## RT1-A1 (RT1 class Ia, locus A1), Rattus norvegicus

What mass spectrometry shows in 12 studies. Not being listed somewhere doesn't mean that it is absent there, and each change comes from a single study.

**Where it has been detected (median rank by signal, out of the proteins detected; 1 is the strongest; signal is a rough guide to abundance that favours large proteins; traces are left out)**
* urine: #250 of 1900 (1 study)
* NR8383 cells: #640 of 6000 (1 study)
* skin: #410 of 780 (1 study)
* submandibular gland: #1400 of 4700 (1 study)
* INS-1 cells: #1700 of 5000 (1 study)
* heart: #2000 of 4400 (3 studies, 670 to 2400)

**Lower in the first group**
* angiotumoroids of primary rat breast tumor cells co-cultured with adipose-derived microvascular fragments in low-attachment culture vs spheroids of rat adipose-derived microvascular fragments grown in low-attachment culture; angiotumoroid (tumor cells plus microvascular fragments) vs microvascular fragment spheroid: 1.7-fold (n=4)
* cerebral arteries of spontaneously hypertensive rats vs cerebral arteries of Wistar Kyoto rats; spontaneously hypertensive vs normotensive Wistar Kyoto rats at 30 weeks: 1.8-fold (n=4)
* membrane-enriched fraction of rat L6 myoblast cell line differentiated into myotubes; 7-day myotubes vs undifferentiated myoblasts: 1.5-fold (n=3)
* primary liver sinusoidal endothelial cells from male Sprague Dawley rats, cultured on collagen; dexamethasone vs untreated, both at 24 h: 1.4-fold (n=3)
* primary liver sinusoidal endothelial cells from male Sprague Dawley rats, cultured on collagen; dexamethasone plus IL-1β vs IL-1β alone, at 24 h: 1.3-fold (n=3)